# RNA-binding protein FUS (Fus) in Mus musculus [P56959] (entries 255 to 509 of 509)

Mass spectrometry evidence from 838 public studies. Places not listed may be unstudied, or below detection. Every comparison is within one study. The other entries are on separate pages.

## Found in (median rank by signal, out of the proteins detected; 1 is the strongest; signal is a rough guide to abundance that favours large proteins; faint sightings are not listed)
- tibialis anterior muscle [rank 760 of 3000 (1 study)]
- podocytes [rank 1000 of 5500 (2 studies, 430 to 1600)]
- reprogrammed hepatocytes [rank 870 of 3800 (1 study)]
- soleus muscle [rank 950 of 4500 (6 studies, 280 to 1500)]
- skeletal muscle endothelial cells [rank 410 of 810 (1 study)]
- ear dermis [rank 640 of 2000 (1 study)]
- EpH4 cells [rank 610 of 1800 (1 study)]
- kidney [rank 1000 of 5100 (24 studies, middle half 690 to 1300)]
- Th2 cells [rank 1200 of 7200 (2 studies, 500 to 2000)]
- spinal cord [rank 850 of 3300 (5 studies, 500 to 1200)]
- aorta [rank 780 of 2800 (6 studies, 480 to 1300)]
- epididymal white adipose tissue [rank 1000 of 4800 (5 studies, 920 to 1400)]
- brown adipose tissue [rank 1000 of 4700 (8 studies, middle half 920 to 1300)]
- pancreas [rank 1300 of 7400 (2 studies, 690 to 1900)]
- colon tuft cells [rank 440 of 830 (1 study)]
- submandibular gland [rank 950 of 3900 (1 study)]
- colon enterocytes [rank 600 of 1500 (1 study)]
- Hoxb8-derived neutrophils [rank 960 of 3900 (1 study)]
- colon absorptive progenitor cells [rank 630 of 1600 (1 study)]
- pulmonary artery smooth muscle cells [rank 730 of 2200 (1 study)]
- cortico-hippocampal neurons [rank 960 of 3800 (1 study)]
- left atrium [rank 1100 of 5300 (2 studies, 720 to 1600)]
- nucleus pulposus [rank 1000 of 4300 (1 study)]
- olfactory bulb [rank 950 of 3600 (3 studies, 400 to 1100)]
- motor cortex [rank 720 of 2100 (1 study)]
- liver [rank 1100 of 4800 (84 studies, middle half 860 to 1500)]
- colon [rank 910 of 3300 (12 studies, middle half 650 to 1000)]
- caudate putamen [rank 610 of 1500 (1 study)]
- cochlea [rank 580 of 1300 (1 study)]
- prostate [rank 910 of 3100 (2 studies, 900 to 910)]
- morula [rank 810 of 2400 (4 studies, 280 to 1700)]
- naive CD4+ T cells [rank 980 of 3500 (4 studies, 450 to 1400)]
- intestinal crypts [rank 1000 of 3800 (2 studies, 490 to 1500)]
- trachea [rank 590 of 1300 (1 study)]
- corpus callosum [rank 1200 of 5100 (2 studies, 870 to 1500)]
- medial forebrain bundle [rank 650 of 1500 (1 study)]
- right ventricle [rank 1200 of 4800 (4 studies, 420 to 1600)]
- right atrium [rank 1300 of 5500 (2 studies, 820 to 1700)]
- heart [rank 1100 of 3800 (30 studies, middle half 760 to 1400)]
- blood basophils [rank 1100 of 3700 (1 study)]
- kidney abscess (Mus musculus with Staphylococcus aureus) [rank 800 of 2100 (1 study)]
- nucleus accumbens [rank 730 of 1700 (4 studies, 420 to 1600)]
- ventral tegmental area [rank 1000 of 3200 (1 study)]
- superior mesenteric artery [rank 880 of 2400 (1 study)]
- colon secretory progenitor cells [rank 610 of 1100 (1 study)]
- kidney (Mus musculus with Mouse kidney parvovirus) [rank 830 of 2100 (1 study)]
- full-grown oocytes [rank 1000 of 3200 (2 studies, 810 to 1300)]
- bone marrow-derived macrophages (Mus musculus with Mycobacterium avium) [rank 860 of 2100 (1 study)]
- muscle [rank 1100 of 3500 (1 study)]
- skeletal muscle [rank 1100 of 3300 (15 studies, middle half 490 to 1400)]
- hippocampal slice culture [rank 820 of 1800 (1 study)]
- cardiomyocytes [rank 1200 of 3900 (2 studies, 1100 to 1300)]
- colonic mucus [rank 770 of 1500 (1 study)]
- KPK cells [rank 1200 of 3700 (1 study)]
- synovial fluid [rank 890 of 2000 (1 study)]
- peripheral nerve [rank 1100 of 2900 (1 study)]
- ventral mesencephalon [rank 790 of 1500 (1 study)]
- embryo [rank 1500 of 5400 (2 studies, 230 to 2800)]
- heart left ventricle [rank 1100 of 2900 (7 studies, 320 to 3000)]
- heart infarct border zone [rank 1100 of 2900 (1 study)]
- dentate gyrus [rank 1300 of 3800 (2 studies, 820 to 1800)]
- type II pneumocytes [rank 860 of 1600 (1 study)]
- middle cerebral artery [rank 700 of 1100 (1 study)]
- oocytes [rank 1300 of 3600 (4 studies, 670 to 2300)]
- monocytic MDSCs [rank 950 of 1900 (1 study)]
- kidney cortex [rank 930 of 1700 (2 studies, 810 to 1100)]
- abscess interface (Mus musculus with Staphylococcus aureus) [rank 1100 of 2200 (1 study)]
- circle of Willis [rank 1400 of 4000 (1 study)]
- 1-cell embryo [rank 1100 of 2500 (1 study)]
- 8-cell embryo [rank 1400 of 3900 (2 studies, 820 to 2000)]
- gastrocnemius muscle [rank 1400 of 3800 (4 studies, 1100 to 1800)]
- aortic root [rank 1200 of 2400 (1 study)]
- blood plasma [rank 1000 of 1700 (2 studies, 700 to 1300)]
- bone marrow-derived dendritic cells (Mus musculus with Murine coronavirus) [rank 1200 of 2600 (1 study)]
- cerebrospinal fluid [rank 1100 of 2000 (2 studies, 980 to 1300)]
- 2-cell embryo [rank 1200 of 2200 (1 study)]
- gastric epithelial cells [rank 1800 of 4400 (1 study)]
- rectus femoris muscle [rank 1400 of 2700 (1 study)]
- medial prefrontal cortex [rank 1400 of 2400 (1 study)]
- saliva [rank 1500 of 2700 (1 study)]
- late 2-cell embryo [rank 2200 of 5200 (2 studies, 1700 to 2700)]
- MII oocytes [rank 2200 of 5200 (3 studies, 1600 to 2300)]
- late 1-cell embryo [rank 2400 of 5200 (2 studies, 1900 to 2800)]
- quadriceps muscle [rank 1800 of 3100 (3 studies, 950 to 2000)]
- sperm [rank 2200 of 4600 (2 studies, 2000 to 2500)]

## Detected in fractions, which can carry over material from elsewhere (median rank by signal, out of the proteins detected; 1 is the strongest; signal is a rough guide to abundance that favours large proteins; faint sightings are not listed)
- pluripotent stem cells, chromatin [rank 56 of 5600 (1 study)]
- C2C12 cells, nucleus [rank 71 of 5800 (1 study)]
- embryonic stem cells, chromatin [rank 56 of 3400 (6 studies, 15 to 390)]
- iKras PDAC cells, RNA-bound proteins (OOPS interface) [rank 45 of 2200 (1 study)]
- embryonic stem cells, nuclear extract [rank 59 of 3200 (2 studies, 47 to 71)]
- pachytene/diplotene/diakinesis spermatocytes, chromatin [rank 55 of 2000 (1 study)]
- early differentiated embryonic stem cells, chromatin [rank 81 of 4200 (1 study)]
- brain, pericentric heterochromatin [rank 72 of 2800 (1 study)]
- brain, nucleus [rank 55 of 1600 (2 studies, 36 to 74)]
- mesothelial cells, membranes [rank 120 of 6000 (1 study)]
- retina outer nuclear layer, outer nuclear layer [rank 95 of 3200 (1 study)]
- brain endothelial cells, extracellular vesicles [rank 120 of 4900 (1 study)]
- MC38 cells, culture medium [rank 71 of 1800 (1 study)]
- small intestinal epithelial cells, membranes [rank 140 of 6400 (1 study)]
- bone marrow, cytoplasm [rank 160 of 7300 (1 study)]
- epiblast stem cells, chromatin [rank 120 of 4000 (1 study)]
- RAW264.7 cells, phagosomes [rank 100 of 2800 (1 study)]
- leptotene/zygotene spermatocytes, chromatin [rank 83 of 1700 (1 study)]
- Neuro-2a cells, insoluble fraction [rank 58 of 800 (1 study)]
- Engelbreth-Holm-Swarm sarcoma, extracellular matrix [rank 90 of 1600 (1 study)]
- embryonic stem cells, nucleus [rank 150 of 4200 (3 studies, 110 to 210)]
- embryonic fibroblasts, chromatin gradient fraction 4 [rank 100 of 1900 (1 study)]
- liver, pericentric heterochromatin [rank 110 of 2100 (1 study)]
- embryonic fibroblasts, chromatin gradient fraction 5 [rank 59 of 570 (1 study)]
- liver, nucleus [rank 140 of 2800 (1 study)]
- small intestinal epithelial cells, cytosol [rank 190 of 4900 (1 study)]
- bone marrow-derived macrophages, phagosomes [rank 120 of 2100 (1 study)]
- embryonic fibroblasts, chromatin gradient fraction 3 [rank 100 of 990 (1 study)]
- retina, membranes [rank 230 of 4200 (1 study)]
- liver, extracellular matrix [rank 190 of 2800 (1 study)]
- stem cells, chromatin [rank 230 of 4300 (1 study)]
- cortical cultures, culture medium (Mus musculus with Human alphaherpesvirus 1) [rank 180 of 2600 (1 study)]
- frontal cortex, synaptosomes [rank 230 of 3000 (1 study)]
- B16-F10 cells, protein aggregates [rank 160 of 1400 (1 study)]
- Matrigel, extracellular matrix [rank 98 of 460 (1 study)]
- cortical cultures, culture medium [rank 230 of 2500 (1 study)]
- RAW264.7 cells, extracellular vesicles [rank 140 of 930 (1 study)]
- cerebral cortex, cytosol [rank 420 of 8200 (1 study)]
- induced regulatory T cells, cell surface [rank 230 of 2400 (1 study)]
- mesothelial cells, cytosol [rank 320 of 4200 (1 study)]
- skeletal muscle, insoluble fraction [rank 220 of 1800 (1 study)]
- J774 macrophages, light membranes [rank 290 of 3100 (1 study)]
- hepatic stellate cells, membranes [rank 340 of 3900 (1 study)]
- cortical neuron soma, soma [rank 420 of 5800 (1 study)]
- embryonic fibroblasts, chromatin gradient fraction 2 [rank 240 of 1900 (1 study)]
- C2C12 cells, cytoplasm [rank 470 of 6900 (1 study)]
- cancer-associated fibroblasts, culture medium [rank 340 of 3400 (1 study)]
- embryonic stem cells, cytosol [rank 340 of 3300 (1 study)]
- iKras PDAC cells, OOPS organic phase [rank 320 of 2600 (1 study)]
- bone marrow, membranes [rank 590 of 8500 (1 study)]
- hepatic stellate cells, cytosol [rank 390 of 3100 (1 study)]
- hippocampus, cytosol [rank 620 of 7800 (1 study)]
- dental epithelium, nucleus [rank 320 of 2000 (1 study)]
- astrocytes, culture medium [rank 420 of 3400 (1 study)]
- bone marrow neutrophils, neutrophil extracellular traps [rank 530 of 4600 (1 study)]
- hippocampus, soluble fraction [rank 300 of 1500 (1 study)]
- kidney, nuclear extract [rank 680 of 7200 (1 study)]
- bone marrow-derived macrophages, culture medium [rank 300 of 1200 (1 study)]
- cerebellum, synaptic membranes [rank 500 of 3000 (1 study)]
- blood plasma, extracellular vesicles [rank 360 of 1500 (1 study)]
- embryonic stem cells, acid-extracted histones [rank 340 of 1200 (1 study)]
- bone marrow neutrophils, neutrophil extracellular traps (Mus musculus with SFTS virus) [rank 650 of 4200 (1 study)]
- lung, nuclear extract [rank 870 of 7400 (1 study)]
- heart, decellularized extracellular matrix [rank 530 of 2600 (1 study)]
- retina photoreceptor segments, photoreceptor segments [rank 570 of 3000 (1 study)]
- splenic dendritic cells, plasma membrane [rank 380 of 1400 (1 study)]
- hepatocytes, culture medium [rank 390 of 1400 (1 study)]
- forebrain excitatory neurons, nucleus [rank 500 of 2100 (1 study)]
- SCLC cells, extracellular vesicles [rank 520 of 2300 (1 study)]
- brain endothelial cells, culture medium [rank 490 of 2000 (1 study)]
- liver, nuclear extract [rank 900 of 6500 (1 study)]
- embryonic fibroblasts, membranes [rank 680 of 3700 (1 study)]
- pancreas, soluble fraction [rank 710 of 4000 (1 study)]
- striatum, synaptic membranes [rank 640 of 3000 (1 study)]
- tail tendon, soluble fraction [rank 630 of 2500 (1 study)]
- 8661 pancreatic cancer cells, culture medium [rank 650 of 2600 (1 study)]
- GT1-7 cells, light organelle pellet [rank 760 of 3500 (1 study)]
- cortical neurons, membranes [rank 590 of 2100 (1 study)]
- MH-S cells, extracellular vesicles [rank 860 of 4300 (1 study)]
- hippocampus, synaptosomes [rank 1000 of 5600 (2 studies, 700 to 1400)]
- cerebral cortex, synaptosomes [rank 1300 of 8100 (1 study)]
- pancreatic cancer cells, culture medium [rank 750 of 2800 (1 study)]
- GT1-7 cells, mitochondria [rank 910 of 3400 (1 study)]
- liver, cytoplasm [rank 1300 of 6600 (1 study)]
- gonadal white adipocytes, culture medium [rank 1300 of 6900 (1 study)]
- prefrontal cortex, synaptic membranes [rank 910 of 3100 (1 study)]
- striatum, synaptosomes [rank 1500 of 7800 (1 study)]
- inferior colliculus, synaptosome-enriched P2 fraction [rank 1300 of 4700 (1 study)]
- brain microvessels, microvascular fragments [rank 2100 of 9100 (1 study)]
- cerebral cortex, synaptoneurosomes [rank 2400 of 8600 (1 study)]

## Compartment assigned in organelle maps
- nucleus, non-chromatin [E14TG2a cells]
- nucleus [liver]

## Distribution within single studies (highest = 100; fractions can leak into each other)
- blastocyst 100, morula 38, 2-cell embryo 13
- thymus 100, spleen 76, lung 14
- blastocyst 100, morula 42, 8-cell embryo 31, MII oocytes 25, down to late 1-cell embryo 17
- microglia 100, BV-2 cells 14, cultured microglia 9
- brain 100, kidney 61, liver 55
- dorsal root ganglion 100, paw skin 69, dorsal spinal cord 46, sciatic nerve 20
- cerebellum 100, olfactory bulb 87, frontal cortex 70, hippocampus 66, down to septum 49
- fractions of 4T1 cells: blebbisomes 100, small extracellular vesicles 39, large extracellular vesicles 33, motile vesicles 26, down to 2800 g pellet 21

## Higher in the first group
- blastocysts from C57BL/6J female x PWK/PhJ male mice, cultured in vitro from 8-cell embryos vs full-grown oocytes of C57BL/6J female mice; blastocyst vs full-grown oocyte: 20-fold (n=2)
- bone marrow-derived macrophages from C57BL/6 mice differentiated in culture with M-CSF; PGN4.9 nanoadjuvant vs no nanoadjuvant, in IL-4-polarised macrophages: 3.2-fold (n=3)
- naive CD4 T cells sorted from lymph nodes of mice; Cct8 knockout vs wild type, resting: 1.7-fold (n=3)
- synaptoneurosomes from cortex of 6-month-old mice; FusΔNLS/+ knock-in vs wild type: 3.6-fold (n=6)
- cochleae of male BALB/c mice vs cochleae of adult male BALB/c mice; neonatal vs normal-hearing adult: 4.1-fold (n=3)
- decellularized extracellular matrix of colon from mice; DSS colitis day 10 vs healthy: 3.6-fold (n=5)
- epididymal visceral white adipose tissue of mice; 4 weeks high-fat diet then 4 weeks chow vs 8 weeks regular chow: 1.7-fold (n=5)
- immortalized mouse macrophages (wild type); LPS (6 h) vs untreated: 1.5-fold (n=3)
- intestinal epithelial cells isolated from the colon of mice; wild-type Citrobacter rodentium infection vs uninfected: 2.2-fold (n=2)
- kidney of adult mice; unilateral ureteral obstruction vs sham operation: 2.9-fold (n=5)
- liver of C57BL/6N-background mice; Apc/Smad4 intestinal cancer cachexia vs wild-type littermates, females: 1.7-fold (n=2)
- liver of male C57BL/6 mice; CCl4 vs olive oil control: 1.4-fold (n=3)
- liver of LAP-tTA/tetO-MYC mice; MYC-driven hepatocellular carcinoma (MYC on) vs normal liver (MYC off): 1.9-fold (n=9)
- liver of mice; liver-specific Lonp1 knockout vs wild type: 1.5-fold (n=3)
- lung of mice; Bothrops jararaca venom (3 h) vs saline: 2.2-fold (n=6)
- matrix vesicles isolated from extracellular matrix of MC3T3-E1 mouse osteoblast cultures; day 21 vs day 7 of osteogenic differentiation: 1.4-fold (n=3)
- oocyte-like cells (mini-oocytes) induced in culture from mouse embryonic stem cells vs fully grown oocytes collected from ovaries of mice; 4F mini-oocytes (day 21) vs in vivo fully grown oocytes: 3.4-fold (n=3)
- oocyte-like cells (mini-oocytes) induced in culture from mouse embryonic stem cells vs fully grown oocytes collected from ovaries of mice; 8F mini-oocytes (day 21) vs in vivo fully grown oocytes: 3.2-fold (n=3)
- mouse oocytes and pre-implantation embryos, zona pellucida removed; morula vs 8-cell embryo: quantified only in Morula (n=2)
- mouse NIH-3T3 fibroblasts; valinomycin vs vehicle: 1.7-fold (n=3)
- pancreas of mice; cerulein-induced acute pancreatitis vs sham: 1.6-fold (n=6)
- right ventricle of mice; Pkp2 conditional knockout vs control: 1.6-fold (n=5)
- superior mesenteric artery of 14-week-old mice; smooth muscle-specific LRP1 knockout vs wild type: 1.9-fold (n=4)

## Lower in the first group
- secreted proteins in concentrated culture supernatant of mouse 9091 pancreatic cancer cells; trametinib plus nintedanib (3 days) vs untreated: 1.7-fold (n=3)
- primary B cells from mouse lymph nodes; activated vs naive: 2.1-fold (n=3)
- splenic CD23+ B cells from mice, purified and stimulated in vitro; TLR9 ligand added vs none, in wild-type B cells stimulated with anti-IgM and anti-CD40: 1.5-fold (n=4)
- splenic CD23+ B cells from mice, purified and stimulated in vitro; TLR9 ligand added vs none, in Rock1 knockout B cells stimulated with anti-IgM and anti-CD40: 1.6-fold (n=4)
- brain of C57BL/6J mice; 4 weeks vs 1 week of age: 1.8-fold (n=9)
- EpCAM+ colonic epithelial cells sorted from distal colon of C57BL/6 mice; wild-type C. rodentium-attached cells (6 dpi) vs uninfected: 1.5-fold (n=3)
- EpCAM+ colonic epithelial cells sorted from distal colon of C57BL/6 mice; CRM12 C. rodentium-attached cells (6 dpi) vs uninfected: 1.6-fold (n=3)
- EpCAM+ colonic epithelial cells sorted from distal colon of C57BL/6 mice; C. rodentium-attached vs non-attached cells, CRM12 infection at 6 dpi: 1.5-fold (n=3)
- neutrophils differentiated from mouse Hoxb8 cells for 4 days vs mouse Hoxb8 cell-derived progenitors, before differentiation; day 4 neutrophils vs day 0 progenitors, control cells: 1.8-fold (n=3)
- mini-gut organoids grown from mouse Lgr5+ intestinal stem cells in Matrigel; differentiated enterocyte-like state (Wnt inhibition with IWP-2) vs crypt-like state (Wnt stimulation with CHIR99021): 1.7-fold (n=3)
- mini-gut organoids grown in Matrigel from mouse Lgr5+ intestinal stem cells; differentiated (Wnt inhibition, IWP-2) vs crypt-like (Wnt stimulation, CHIR99021): 1.7-fold (n=3)
- kidney of C57BL/6J mice; 4 weeks vs 1 week of age: 2.5-fold (n=10)
- whole lenses of postnatal day 1 C57BL/6J mice vs whole lenses of embryonic day 15.5 C57BL/6J mice; postnatal day 1 vs embryonic day 15.5, wild type: 1.5-fold (n=3)
- whole lenses of postnatal day 30 C57BL/6J mice vs whole lenses of postnatal day 1 C57BL/6J mice; postnatal day 30 vs postnatal day 1, wild type: 1.7-fold (n=3)
- liver of male C57BL/6 mice; NPLC0393 vs no NPLC0393, both with CCl4: 1.4-fold (n=3)
- liver of C57BL/6J mice; 4 weeks vs 1 week of age: 1.7-fold (n=10)
- oocytes isolated from mouse ovaries; postnatal day 5 vs day 2: 2-fold (n=6)
- oocytes isolated from mouse ovaries; postnatal day 15 vs day 10: 2.5-fold (n=6)
- oocytes isolated from mouse ovaries; postnatal day 21 vs day 15: 2.3-fold (n=6)
- pancreatic islets of female mice; beta-cell Vps41 knockout vs floxed control: 1.5-fold (n=3)
- serum-free conditioned medium of mouse RAW264.7 macrophage cells; DMXAA (4 h) vs DMSO: 1.8-fold (n=3)
- RAW264.7-Dox-Cas9 mouse macrophage cells with Cas9 induced by doxycycline; LPS vs untreated, in ROSA control knockout cells: 1.8-fold (n=3)
- right ventricle of male C57BL/6J mice; old (20 months) vs young (3 months): 1.7-fold (n=5)
- striatum of mice; R6/2 vs non-carrier, both with astrocyte-targeted ZFP: 1.6-fold (n=3)

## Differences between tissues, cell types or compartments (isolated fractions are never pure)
- Mus musculus; brain capillary fraction vs whole brain lysate: 6.3-fold higher (n=4)
- Mus musculus synaptic membranes; cerebellum vs hippocampus, males: 2-fold higher (n=4)
- Mus musculus; dorsal spinal cord vs dorsal root ganglia: 2.1-fold lower (n=6)
- fractions of E14 mouse embryonic stem cells; nuclear extract vs cytosolic fraction: 3.7-fold higher (n=2)
- Mus musculus; villi vs crypts, both pair-fed: 2.1-fold lower (n=7)
- Mus musculus; kidney vs brain: 1.7-fold lower (n=2)
- Mus musculus; Lgr5-high cells vs Lgr5-low cells: 1.8-fold higher (n=12)
- Mus musculus; liver vs brain: 1.8-fold lower (n=2)
- Mus musculus; lung vs kidney: quantified only in lung (n=3)
- mouse neural stem cells; nucleus vs whole cell input: 1.9-fold higher (n=4)
- mouse neural stem cells; nucleus vs cytosol: 1.5-fold higher (n=4)
- Mus musculus; outer nuclear layer vs photoreceptor segments, in control mice: 6.9-fold higher (n=6)
- Mus musculus T-cell blasts; TIS vs parental cell lysate: 11-fold lower (n=3)
- Mus musculus T-cell blasts; exosomes vs parental cell lysate: 13-fold lower (n=3)
- Mus musculus T-cell blasts; exosomes vs parental cell lysate: 7.7-fold lower (n=3)
- Mus musculus; telencephalon vs cerebellum: 1.6-fold lower (n=4)

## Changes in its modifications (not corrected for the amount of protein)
- S333 phosphorylation (P56959): mouse 3T3-L1 adipocytes differentiated in culture; chronic insulin vs untreated, both insulin-stimulated: 3.2-fold higher (n=4)
- S333 phosphorylation (P56959): mouse 3T3-L1 adipocytes differentiated in culture; TNF vs untreated, both insulin-stimulated: 5-fold higher (n=4)
- S333 phosphorylation (P56959): cultured hippocampal neurons from mouse embryos (DIV21); high KCl (56 mM, 5 min) vs low KCl (5.6 mM, 5 min): 2.7-fold higher (n=4)
- S505 phosphorylation (P56959): cultured hippocampal neurons from mouse embryos (DIV21); high KCl (56 mM, 5 min) vs low KCl (5.6 mM, 5 min): 2.9-fold higher (n=4)
- T290 phosphorylation (P56959): mouse 3T3-L1 adipocytes differentiated in culture; chronic insulin vs untreated, both insulin-stimulated: 4.3-fold lower (n=4)
- T331 phosphorylation (P56959): mouse 3T3-L1 adipocytes differentiated in culture; insulin (100 nM, 10 min) vs no insulin, in control cells: quantified only in control insulin (n=6)